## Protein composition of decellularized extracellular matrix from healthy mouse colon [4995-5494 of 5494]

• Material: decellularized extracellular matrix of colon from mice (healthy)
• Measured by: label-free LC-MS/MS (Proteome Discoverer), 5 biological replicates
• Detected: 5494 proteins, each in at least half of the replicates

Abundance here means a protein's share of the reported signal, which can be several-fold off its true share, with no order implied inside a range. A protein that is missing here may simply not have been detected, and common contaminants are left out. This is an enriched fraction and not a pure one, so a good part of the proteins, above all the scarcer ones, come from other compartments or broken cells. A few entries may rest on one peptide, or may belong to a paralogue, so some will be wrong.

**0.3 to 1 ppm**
• Aasdhppt, L-aminoadipate-semialdehyde dehydrogenase-phosphopantetheinyl transferase
• Abcd4, Lysosomal cobalamin transporter ABCD4
• Acin1, Apoptotic chromatin condensation inducer in the nucleus
• Acod1, Cis-aconitate decarboxylase
• Adi1, Acireductone dioxygenase
• Afg3l1, Mitochondrial inner membrane m-AAA protease component AFG3L1
• Ag2, Uncharacterized protein C11orf96 homolog
• Ahcyl2, Putative adenosylhomocysteinase 3
• Akap10, A-kinase anchor protein 10, mitochondrial
• Alkbh7, Alpha-ketoglutarate-dependent dioxygenase alkB homolog 7, mitochondrial
• Ano1, Anoctamin-1
• Ano10, Anoctamin-10
• Ap3s1, AP-3 complex subunit sigma-1
• App, Amyloid-beta precursor protein
• Arhgap18, Rho GTPase-activating protein 18
• Arhgef37, Rho guanine nucleotide exchange factor 37
• Arih1, E3 ubiquitin-protein ligase ARIH1
• Arih2, E3 ubiquitin-protein ligase ARIH2
• Arl6ip5, PRA1 family protein 3
• Armcx1, Armadillo repeat-containing X-linked protein 1
• Arpin, Arpin
• Aste1, Single-strand DNA endonuclease ASTE1
• Atp5me, ATP synthase F(0) complex subunit e, mitochondrial
• Atp6ap1, V-type proton ATPase subunit S1
• Atpaf1, ATP synthase mitochondrial F1 complex assembly factor 1
• Atpaf2, ATP synthase mitochondrial F1 complex assembly factor 2
• Azi2, 5-azacytidine-induced protein 2
• B3gnt7, UDP-GlcNAc:betaGal beta-1,3-N-acetylglucosaminyltransferase 7
• Bltp3b, Bridge-like lipid transfer protein family member 3B
• Brd2, Bromodomain-containing protein 2
• Brf1, Transcription factor IIIB 90 kDa subunit
• Brk1, Protein BRICK1
• Bsg, Basigin
• Bysl, Bystin
• C2cd2l, Phospholipid transfer protein C2CD2L
• Cacna1h, Voltage-dependent T-type calcium channel subunit alpha-1H
• Casp2, Caspase-2
• Cbfa2t3, Protein CBFA2T3
• Cbx8, Chromobox protein homolog 8
• Ccl21c, C-C motif chemokine 21c
• Ccpg1, Cell cycle progression protein 1
• Cd2ap, CD2-associated protein
• Cd79b, B-cell antigen receptor complex-associated protein beta chain
• Cdh9, Cadherin-9
• Cebpb, CCAAT/enhancer-binding protein beta
• Chchd2, Coiled-coil-helix-coiled-coil-helix domain-containing protein 2
• Chmp6, Charged multivesicular body protein 6
• Chpt1, Cholinephosphotransferase 1
• Chtop, Chromatin target of PRMT1 protein
• Ciao2a, Cytosolic iron-sulfur assembly component 2A
• Ckm, Creatine kinase M-type
• Clptm1, Putative lipid scramblase CLPTM1
• Cnih4, Protein cornichon homolog 4
• Coa8, Cytochrome c oxidase assembly factor 8
• Cobll1, Cordon-bleu protein-like 1
• Cr2, Complement receptor type 2
• Crtc1, CREB-regulated transcription coactivator 1
• Crtc2, CREB-regulated transcription coactivator 2
• Cry2, Cryptochrome-2
• Csad, Cysteine sulfinic acid decarboxylase
• Cstb, Cystatin-B
• Ctdspl2, CTD small phosphatase-like protein 2
• Ctsh, Pro-cathepsin H
• Cyp27a1, Sterol 26-hydroxylase, mitochondrial
• Cyp4f14, Leukotriene-B4 omega-hydroxylase 3
• Dazap2, DAZ-associated protein 2
• Dbr1, Lariat debranching enzyme
• Dcp2, m7GpppN-mRNA hydrolase
• Dctn6, Dynactin subunit 6
• Ddx31, ATP-dependent DNA helicase DDX31
• Ddx56, Probable ATP-dependent RNA helicase DDX56
• Degs1, Sphingolipid delta(4)-desaturase DES1
• Dmxl2, DmX-like protein 2
• Dnaja4, DnaJ homolog subfamily A member 4
• Dnttip2, Deoxynucleotidyltransferase terminal-interacting protein 2
• Dohh, Deoxyhypusine hydroxylase
• Dync2li1, Cytoplasmic dynein 2 light intermediate chain 1
• Echdc2, Enoyl-CoA hydratase domain-containing protein 2, mitochondrial
• Edem1, ER degradation-enhancing alpha-mannosidase-like protein 1
• Eef2kmt, Protein-lysine N-methyltransferase EEF2KMT
• Ehd3, EH domain-containing protein 3
• Ell, RNA polymerase II elongation factor ELL
• Emc2, ER membrane protein complex subunit 2
• Epn1, Epsin-1
• Erbb3, Receptor tyrosine-protein kinase erbB-3
• Erg, Transcriptional regulator ERG
• Exosc5, Exosome complex component RRP46
• Exph5, Exophilin-5
• Fads2b, Fatty acid desaturase 2-like protein FADS2B
• Fam110a, Protein FAM110A
• Fam53b, Protein FAM53B
• Fam83h, Protein FAM83H
• Far1, Fatty acyl-CoA reductase 1
• Fbxl8, F-box/LRR-repeat protein 8
• Fchsd1, F-BAR and double SH3 domains protein 1
• Fdft1, Squalene synthase
• Fdxr, NADPH:adrenodoxin oxidoreductase, mitochondrial
• Fhip1b, FHF complex subunit HOOK-interacting protein 1B
• Fibin, Fin bud initiation factor homolog
• Foxj2, Forkhead box protein J2
• Foxn3, Forkhead box protein N3
• Fpgs, Folylpolyglutamate synthase, mitochondrial
• Gar1, H/ACA ribonucleoprotein complex subunit 1
• Gatad1, GATA zinc finger domain-containing protein 1
• Gemin6, Gem-associated protein 6
• Gipc2, PDZ domain-containing protein GIPC2
• Glcci1, Glucocorticoid-induced transcript 1 protein
• Glrx2, Glutaredoxin-2, mitochondrial
• Gramd1a, Protein Aster-A
• Grpel2, GrpE protein homolog 2, mitochondrial
• Gtse1, G2 and S phase-expressed protein 1
• Havcr2, Hepatitis A virus cellular receptor 2 homolog
• Hdac8, Histone deacetylase 8
• Hdgfl3, Hepatoma-derived growth factor-related protein 3
• Heatr5a, HEAT repeat-containing protein 5A
• Hebp1, Heme-binding protein 1
• Heg1, Protein HEG homolog 1
• Hhip, Hedgehog-interacting protein
• Hirip3, HIRA-interacting protein 3
• Hps3, BLOC-2 complex member HPS3
• Hspa13, Heat shock 70 kDa protein 13
• Hvcn1, Voltage-gated hydrogen channel 1
• Icam2, Intercellular adhesion molecule 2
• Icmt, Protein-S-isoprenylcysteine O-methyltransferase
• Idnk, Probable gluconokinase
• Igfbp6, Insulin-like growth factor-binding protein 6
• Ilf3, Interleukin enhancer-binding factor 3
• Ilkap, Integrin-linked kinase-associated serine/threonine phosphatase 2C
• Impdh1, Inosine-5'-monophosphate dehydrogenase 1
• Inf2, Inverted formin-2
• Ino80, Chromatin-remodeling ATPase INO80
• Ints14, Integrator complex subunit 14
• Ints7, Integrator complex subunit 7
• Ip6k1, Inositol hexakisphosphate kinase 1
• Ipo13, Importin-13
• Iqce, IQ domain-containing protein E
• Irf2, Interferon regulatory factor 2
• Irgq, Immunity-related GTPase family Q protein
• Isoc2a, Isochorismatase domain-containing protein 2A
• Jarid2, Protein Jumonji
• Jun, Transcription factor Jun
• Kcna10, Potassium voltage-gated channel subfamily A member 10
• Kctd21, BTB/POZ domain-containing protein KCTD21
• Kctd5, BTB/POZ domain-containing protein KCTD5
• Kdm1a, Lysine-specific histone demethylase 1A
• Kif11, Kinesin-like protein KIF11
• Kif20a, Kinesin-like protein KIF20A
• Kin, DNA/RNA-binding protein KIN17
• Klhdc2, Kelch domain-containing protein 2
• Klhl11, Kelch-like protein 11
• Klhl26, Kelch-like protein 26
• Klra2, Killer cell lectin-like receptor 2
• Kmt2d, Histone-lysine N-methyltransferase 2D
• Kmt2e, Inactive histone-lysine N-methyltransferase 2E
• Kremen1, Kremen protein 1
• Lamp2, Lysosome-associated membrane glycoprotein 2
• Lpin2, Phosphatidate phosphatase LPIN2
• Lrrc41, Leucine-rich repeat-containing protein 41
• Lsm10, U7 snRNA-associated Sm-like protein LSm10
• Ly9, T-lymphocyte surface antigen Ly-9
• Mad2l1, Mitotic spindle assembly checkpoint protein MAD2A
• Mafg, Transcription factor MafG
• Mastl, Serine/threonine-protein kinase greatwall
• Matk, Megakaryocyte-associated tyrosine-protein kinase
• Mdh1, Malate dehydrogenase, cytoplasmic
• Memo1, Protein MEMO1
• Mex3d, RNA-binding protein MEX3D
• Mgat1, Alpha-1,3-mannosyl-glycoprotein 2-beta-N-acetylglucosaminyltransferase
• Mgmt, Methylated-DNA--protein-cysteine methyltransferase
• Mid1ip1, Mid1-interacting protein 1
• Mmp10, Stromelysin-2
• Mov10, Putative helicase MOV-10
• Mrpl27, Large ribosomal subunit protein bL27m
• Mrpl39, Large ribosomal subunit protein mL39
• Mrps26, Small ribosomal subunit protein mS26
• Mrtfa, Myocardin-related transcription factor A
• Msl3, MSL complex subunit 3
• Mtap, S-methyl-5'-thioadenosine phosphorylase
• Mtpn, Myotrophin
• Napa, Alpha-soluble NSF attachment protein
• Nat8f3, N-acetyltransferase family 8 member 3
• Naxd, ATP-dependent (S)-NAD(P)H-hydrate dehydratase
• Ncbp1, Nuclear cap-binding protein subunit 1
• Nckap1l, Nck-associated protein 1-like
• Ndrg1, Protein NDRG1
• Ndufb5, NADH dehydrogenase [ubiquinone] 1 beta subcomplex subunit 5, mitochondrial
• Nfatc3, Nuclear factor of activated T-cells, cytoplasmic 3
• Nit1, Deaminated glutathione amidase
• Nlrc4, NLR family CARD domain-containing protein 4
• Nos1, Nitric oxide synthase 1
• Npepl1, Probable aminopeptidase NPEPL1
• Nup35, Nucleoporin NUP35
• Nxpe2, NXPE family member 2
• Ociad1, OCIA domain-containing protein 1
• Olfml3, Olfactomedin-like protein 3
• Optn, Optineurin
• Ovol1, Putative transcription factor Ovo-like 1
• Pafah1b2, Platelet-activating factor acetylhydrolase IB subunit alpha2
• Papola, Poly(A) polymerase alpha
• Paxbp1, PAX3- and PAX7-binding protein 1
• Pcdh18, Protocadherin 18
• Pdia6, Protein disulfide-isomerase A6
• Pdk4, [Pyruvate dehydrogenase (acetyl-transferring)] kinase isozyme 4, mitochondrial
• Phip, PH-interacting protein
• Pick1, PRKCA-binding protein
• Pid1, PTB-containing, cubilin and LRP1-interacting protein
• Pik3r5, Phosphoinositide 3-kinase regulatory subunit 5
• Pisd, Phosphatidylserine decarboxylase proenzyme, mitochondrial
• Plcl2, Inactive phospholipase C-like protein 2
• Plek2, Pleckstrin-2
• Pold2, DNA polymerase delta subunit 2
• Poll, DNA polymerase lambda
• Polr3k, DNA-directed RNA polymerase III subunit RPC10
• Pou2f2, POU domain, class 2, transcription factor 2
• Ppie, Peptidyl-prolyl cis-trans isomerase E
• Prdm10, PR domain zinc finger protein 10
• Prkab2, 5'-AMP-activated protein kinase subunit beta-2
• Prom1, Prominin-1
• Prr12, Proline-rich protein 12
• Psme1, Proteasome activator complex subunit 1
• Pstpip2, Proline-serine-threonine phosphatase-interacting protein 2
• Ptprm, Receptor-type tyrosine-protein phosphatase mu
• Pusl1, tRNA pseudouridine synthase-like 1
• Pxdc1, PX domain-containing protein 1
• R3hdm2, R3H domain-containing protein 2
• Rab27b, Ras-related protein Rab-27B
• Rai1, Retinoic acid-induced protein 1
• Rbmxl1, RNA binding motif protein, X-linked-like-1
• Reep5, Receptor expression-enhancing protein 5
• Reg4, Regenerating islet-derived protein 4
• Rgs12, Regulator of G-protein signaling 12
• Rint1, RAD50-interacting protein 1
• Rnaseh1, Ribonuclease H1
• Rnaset2b, Ribonuclease T2-B
• Rnf13, E3 ubiquitin-protein ligase RNF13
• Rrp1b, Ribosomal RNA processing protein 1 homolog B
• Rtf1, RNA polymerase-associated protein RTF1 homolog
• Rtn4ip1, NAD(P)H oxidoreductase RTN4IP1, mitochondrial
• Runx3, Runt-related transcription factor 3
• Sacs, Sacsin
• Samtor, S-adenosylmethionine sensor upstream of mTORC1
• Scai, Protein SCAI
• Sco1, Protein SCO1 homolog, mitochondrial
• Sec22a, Vesicle-trafficking protein SEC22a
• Selenof, Selenoprotein F
• Senp1, Sentrin-specific protease 1
• Septin6, Septin-6
• Serpina1e, Alpha-1-antitrypsin 1-5
• Serpina3n, Serine protease inhibitor A3N
• Serpind1, Heparin cofactor 2
• Set, Protein SET
• Setd7, Histone-lysine N-methyltransferase SETD7
• Sh2b2, SH2B adapter protein 2
• Sh3kbp1, SH3 domain-containing kinase-binding protein 1
• Shroom2, Protein Shroom2
• Siglec12, Sialic acid-binding Ig-like lectin 12
• Sike1, Suppressor of IKBKE 1
• Skap1, Src kinase-associated phosphoprotein 1
• Slc23a1, Solute carrier family 23 member 1
• Slc25a21, Mitochondrial 2-oxodicarboxylate carrier
• Slc25a45, Solute carrier family 25 member 45
• Slc26a2, Sulfate transporter
• Slc66a3, Solute carrier family 66 member 3
• Slx9, Ribosome biogenesis protein SLX9 homolog
• Snapin, SNARE-associated protein Snapin
• Snrpa1, U2 small nuclear ribonucleoprotein A'
• Sod3, Extracellular superoxide dismutase [Cu-Zn]
• Sptb, Spectrin beta chain, erythrocytic
• Srebf2, Sterol regulatory element-binding protein 2
• Stap1, Signal-transducing adaptor protein 1
• Stxbp2, Syntaxin-binding protein 2
• Sugp1, SURP and G-patch domain-containing protein 1
• Sugp2, SURP and G-patch domain-containing protein 2
• Sult1d1, Sulfotransferase 1 family member D1
• Sumo1, Small ubiquitin-related modifier 1
• Surf1, Surfeit locus protein 1
• Tacc2, Transforming acidic coiled-coil-containing protein 2
• Taf2, Transcription initiation factor TFIID subunit 2
• Tars2, Threonine--tRNA ligase, mitochondrial
• Tbce, Tubulin-specific chaperone E
• Tbpl1, TATA box-binding protein-like 1
• Ten1, CST complex subunit TEN1
• Tent4b, Terminal nucleotidyltransferase 4B
• Tgs1, Trimethylguanosine synthase
• Thop1, Thimet oligopeptidase
• Tiprl, TIP41-like protein
• Tkfc, Triokinase/FMN cyclase
• Tmem108, Transmembrane protein 108
• Tmem119, Transmembrane protein 119
• Tmod1, Tropomodulin-1
• Tmx2, Thioredoxin-related transmembrane protein 2
• Tmx4, Thioredoxin-related transmembrane protein 4
• Tnfaip6, Tumor necrosis factor-inducible gene 6 protein
• Tnpo3, Transportin-3
• Tnrc6b, Trinucleotide repeat-containing gene 6B protein
• Togaram1, TOG array regulator of axonemal microtubules protein 1
• Tomm22, Mitochondrial import receptor subunit TOM22 homolog
• Tprkb, EKC/KEOPS complex subunit Tprkb
• Trim11, E3 ubiquitin-protein ligase TRIM11
• Trim59, Tripartite motif-containing protein 59
• Trip10, Cdc42-interacting protein 4
• Tst, Thiosulfate sulfurtransferase
• Tstd2, Thiosulfate sulfurtransferase/rhodanese-like domain-containing protein 2
• Tubb1, Tubulin beta-1 chain
• Ubap1, Ubiquitin-associated protein 1
• Ubqln2, Ubiquilin-2
• Ubxn4, UBX domain-containing protein 4
• Ufc1, Ubiquitin-fold modifier-conjugating enzyme 1
• Ugt1a6, UDP-glucuronosyltransferase 1A6
• Uqcr11, Cytochrome b-c1 complex subunit 10
• Uri1, Unconventional prefoldin RPB5 interactor
• Utp15, U3 small nucleolar RNA-associated protein 15 homolog
• Utp3, Something about silencing protein 10
• Vamp7, Vesicle-associated membrane protein 7
• Vps13a, Intermembrane lipid transfer protein VPS13A
• Vps13b, Intermembrane lipid transfer protein VPS13B
• Vps39, Vam6/Vps39-like protein
• Vps45, Vacuolar protein sorting-associated protein 45
• Wasf2, Actin-binding protein WASF2
• Wdr3, WD repeat-containing protein 3
• Wdr35, WD repeat-containing protein 35
• Wdr75, WD repeat-containing protein 75
• Wls, Protein wntless homolog
• Wtap, Pre-mRNA-splicing regulator WTAP
• Xpot, Exportin-T
• Xrcc6, X-ray repair cross-complementing protein 6
• Ythdc2, 3'-5' RNA helicase YTHDC2
• Zbtb14, Zinc finger and BTB domain-containing protein 14
• Zcchc2, Zinc finger CCHC domain-containing protein 2
• Zdhhc6, Palmitoyltransferase ZDHHC6
• Zfp646, Zinc finger protein 646
• Znf48, Zinc finger protein 48
• Znf574, Zinc finger protein 574
• Znf768, Zinc finger protein 768
• Zzef1, Zinc finger ZZ-type and EF-hand domain-containing protein 1

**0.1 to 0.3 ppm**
• Abcc1, Multidrug resistance-associated protein 1
• Abhd6, Monoacylglycerol lipase ABHD6
• Abtb2, Ankyrin repeat and BTB/POZ domain-containing protein 2
• Agap2, Arf-GAP with GTPase, ANK repeat and PH domain-containing protein 2
• Ak2, Adenylate kinase 2, mitochondrial
• Aldh1a2, Retinal dehydrogenase 2
• Alox5, Polyunsaturated fatty acid 5-lipoxygenase
• Als2cl, ALS2 C-terminal-like protein
• Anxa13, Annexin A13
• Arhgap32, Rho GTPase-activating protein 32
• Arrdc1, Arrestin domain-containing protein 1
• Atr, Serine/threonine-protein kinase ATR
• Bcl3, B-cell lymphoma 3 protein homolog
• Bltp2, Bridge-like lipid transfer protein family member 2
• C1galt1c1, C1GALT1-specific chaperone 1
• C8b, Complement component C8 beta chain
• Carmil2, Capping protein, Arp2/3 and myosin-I linker protein 2
• Ccdc85c, Coiled-coil domain-containing protein 85C
• Ccdc91, Coiled-coil domain-containing protein 91
• Cdk13, Cyclin-dependent kinase 13
• Cdk5rap1, Mitochondrial tRNA methylthiotransferase CDK5RAP1
• Cdt1, DNA replication factor Cdt1
• Cep120, Centrosomal protein of 120 kDa
• Chp2, Calcineurin B homologous protein 2
• Cinp, Cyclin-dependent kinase 2-interacting protein
• Clic5, Chloride intracellular channel protein 5
• Cnot7, CCR4-NOT transcription complex subunit 7
• Cnst, Consortin
• Cops5, COP9 signalosome complex subunit 5
• Cpeb2, Cytoplasmic polyadenylation element-binding protein 2
• Cstf3, Cleavage stimulation factor subunit 3
• Ctsg, Cathepsin G
• Cttnbp2, Cortactin-binding protein 2
• Ddx28, Probable ATP-dependent RNA helicase DDX28
• Dgcr8, Microprocessor complex subunit DGCR8
• Dhrsx, Polyprenol dehydrogenase
• Dnah17, Dynein axonemal heavy chain 17
• Dpp3, Dipeptidyl peptidase 3
• Dpp8, Dipeptidyl peptidase 8
• Eef1a2, Elongation factor 1-alpha 2
• Elf3, ETS-related transcription factor Elf-3
• Elmo3, Engulfment and cell motility protein 3
• Emc8, ER membrane protein complex subunit 8
• Erp44, Endoplasmic reticulum resident protein 44
• F2, Prothrombin
• Fam114a2, Protein FAM114A2
• Fam184b, Protein FAM184B
• Flad1, FAD synthase
• Galnt12, Polypeptide N-acetylgalactosaminyltransferase 12
• Galnt4, Polypeptide N-acetylgalactosaminyltransferase 4
• Ganab, Neutral alpha-glucosidase AB
• Gcg, Pro-glucagon
• Ggnbp2, Gametogenetin-binding protein 2
• Gmps, GMP synthase [glutamine-hydrolyzing]
• Grwd1, Glutamate-rich WD repeat-containing protein 1
• H2bc1, Histone H2B type 1-A
• Hax1, HCLS1-associated protein X-1
• Hmg20a, High mobility group protein 20A
• Hus1, Checkpoint protein HUS1
• Igkv9-120, Immunoglobulin kappa chain variable 9-120
• Insl5, Insulin-like peptide INSL5
• Ints4, Integrator complex subunit 4
• Ipo11, Importin-11
• Ipo7, Importin-7
• Islr, Immunoglobulin superfamily containing leucine-rich repeat protein
• Kctd16, BTB/POZ domain-containing protein KCTD16
• L2hgdh, L-2-hydroxyglutarate dehydrogenase, mitochondrial
• Lamtor3, Ragulator complex protein LAMTOR3
• Lrrc40, Leucine-rich repeat-containing protein 40
• Lsm14a, Protein LSM14 homolog A
• Lypla1, Acyl-protein thioesterase 1
• Lysmd1, LysM and putative peptidoglycan-binding domain-containing protein 1
• Mapk8ip2, C-Jun-amino-terminal kinase-interacting protein 2
• Mbd3, Methyl-CpG-binding domain protein 3
• Mettl2, tRNA N(3)-cytidine methyltransferase METTL2
• Mpnd, MPN domain-containing protein
• Mrpl10, Large ribosomal subunit protein uL10m
• Mrps23, Small ribosomal subunit protein mS23
• Ms4a4d, Membrane-spanning 4-domains subfamily A member 4D
• Nbr1, Next to BRCA1 gene 1 protein
• Ncstn, Nicastrin
• Ndrg2, Protein NDRG2
• Ndufb6, NADH dehydrogenase [ubiquinone] 1 beta subcomplex subunit 6
• Negr1, Neuronal growth regulator 1
• Nfkbia, NF-kappa-B inhibitor alpha
• Nol6, Nucleolar protein 6
• Nomo1, BOS complex subunit NOMO1
• Nubp1, Cytosolic Fe-S cluster assembly factor NUBP1
• Nucb2, Nucleobindin-2
• Orc3, Origin recognition complex subunit 3
• Pank3, Pantothenate kinase 3
• Pbsn, Probasin
• Pcca, Propionyl-CoA carboxylase alpha chain, mitochondrial
• Phf24, PHD finger protein 24
• Plce1, 1-phosphatidylinositol 4,5-bisphosphate phosphodiesterase epsilon-1
• Pld1, Phospholipase D1
• Pnpla6, Patatin-like phospholipase domain-containing protein 6
• Polm, DNA-directed DNA/RNA polymerase mu
• Ppa2, Inorganic pyrophosphatase 2, mitochondrial
• Ppan, Suppressor of SWI4 1 homolog
• Ppid, Peptidyl-prolyl cis-trans isomerase D
• Prc1, Protein regulator of cytokinesis 1
• Psmd6, 26S proteasome non-ATPase regulatory subunit 6
• Ptcd1, Pentatricopeptide repeat-containing protein 1, mitochondrial
• Ptges2, Prostaglandin E synthase 2
• Ptpmt1, Phosphatidylglycerophosphatase and protein-tyrosine phosphatase 1
• Ptrhd1, Putative peptidyl-tRNA hydrolase PTRHD1
• Pwp2, Periodic tryptophan protein 2 homolog
• Pygl, Glycogen phosphorylase, liver form
• Q8C708, Transmembrane protein C16orf54 homolog
• Rc3h2, Roquin-2
• Reg3b, Regenerating islet-derived protein 3-beta
• Rnf146, E3 ubiquitin-protein ligase RNF146
• RO60, RNA-binding protein Ro60
• Rpain, RPA-interacting protein
• Rplp2, Large ribosomal subunit protein P2
• Rrp7a, Ribosomal RNA-processing protein 7 homolog A
• Rubcn, Run domain Beclin-1-interacting and cysteine-rich domain-containing protein
• Rundc1, RUN domain-containing protein 1
• Rwdd1, RWD domain-containing protein 1
• Scgn, Secretagogin
• Sdr39u1, Epimerase family protein SDR39U1
• Sec61g, Protein transport protein Sec61 subunit gamma
• Septin10, Septin-10
• Sh2d5, SH2 domain-containing protein 5
• Slc12a6, Solute carrier family 12 member 6
• Slc25a51, Mitochondrial nicotinamide adenine dinucleotide transporter SLC25A51
• Slc4a7, Sodium bicarbonate cotransporter 3
• Slc9a1, Sodium/hydrogen exchanger 1
• Slitrk6, SLIT and NTRK-like protein 6
• Sox6, Transcription factor SOX-6
• Ssuh2, Protein SSUH2 homolog
• Stk11ip, Serine/threonine-protein kinase 11-interacting protein
• Tada3, Transcriptional adapter 3
• Tafazzin, Tafazzin
• Tbp, TATA-box-binding protein
• Tesk2, Dual specificity testis-specific protein kinase 2
• Tex2, Testis-expressed protein 2
• Tgfb1, Transforming growth factor beta-1 proprotein
• Tgfbrap1, Transforming growth factor-beta receptor-associated protein 1
• Thoc5, THO complex subunit 5 homolog
• Ticam2, TIR domain-containing adapter molecule 2
• Tjp3, Tight junction protein ZO-3
• Tmed8, Protein TMED8
• Tmem168, Transmembrane protein 168
• Tnk1, Non-receptor tyrosine-protein kinase TNK1
• Tp53bp1, TP53-binding protein 1
• Tppp, Tubulin polymerization-promoting protein
• Tsn, Translin
• Ubn2, Ubinuclein-2
• Usp27x, Ubiquitin carboxyl-terminal hydrolase 27
• Usp38, Ubiquitin carboxyl-terminal hydrolase 38
• Usp54, Ubiquitin carboxyl-terminal hydrolase 54
• Utp18, U3 small nucleolar RNA-associated protein 18 homolog
• Zbed3, Zinc finger BED domain-containing protein 3
• Zhx3, Zinc fingers and homeoboxes protein 3
• Znf131, Zinc finger protein 131

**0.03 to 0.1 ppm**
• Atf6, Cyclic AMP-dependent transcription factor ATF-6 alpha
• Hsd3b3, 3 beta-hydroxysteroid dehydrogenase/Delta 5-->4-isomerase type 3
• Mphosph10, U3 small nucleolar ribonucleoprotein protein MPP10
• Mtdh, Protein LYRIC
• Nfe2l2, Nuclear factor erythroid 2-related factor 2
• Rbm41, RNA-binding protein 41
• Scoc, Short coiled-coil protein
• Spta1, Spectrin alpha chain, erythrocytic 1